# Effect of an MRG-domain mutation on FLAG-MRG15 co-purifying proteins in UV-irradiated human U2OS cells

MRG15 (MORF4L1) uses its C-terminal MRG domain to bind partner proteins, and it helps activate the ASH1L methyltransferase during repair of UV damage. FLAG-tagged MRG15 with a mutated MRG domain was compared with the wild-type tagged protein in U2OS cells harvested one hour after UV irradiation. Both baits were purified on anti-FLAG resin and eluted with FLAG peptide.

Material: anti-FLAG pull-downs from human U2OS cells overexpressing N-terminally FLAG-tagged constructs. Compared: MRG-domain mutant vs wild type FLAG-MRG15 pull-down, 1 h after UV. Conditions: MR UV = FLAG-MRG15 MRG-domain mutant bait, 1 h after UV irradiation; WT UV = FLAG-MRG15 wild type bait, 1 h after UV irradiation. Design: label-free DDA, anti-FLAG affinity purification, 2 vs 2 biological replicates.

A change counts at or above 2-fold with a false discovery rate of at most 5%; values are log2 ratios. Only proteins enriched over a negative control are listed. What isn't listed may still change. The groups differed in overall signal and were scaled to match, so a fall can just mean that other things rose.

Of 1207 proteins tested, none was higher and 3 lower in “MR UV” than in “WT UV”.

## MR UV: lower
DDB1- and CUL4-associated factor 8-like protein 2 (DCAF8L2) [P0C7V8]  -4.2, 2/2 agree, q=0.03
Calumenin (CALU) [O43852]  -3.6, 2/2 agree, q=0.03
TGF-beta-activated kinase 1 and MAP3K7-binding protein 1 (TAB1) [Q15750]  -2.8, 2/2 agree, q=0.03

DCAF8L2 and the ER-lumen protein calumenin are recovered less with the mutant; calumenin is an unlikely direct partner of a nuclear protein and may bind indirectly or non-specifically. Yield was somewhat lower with the mutant bait, which limits the detection of smaller losses.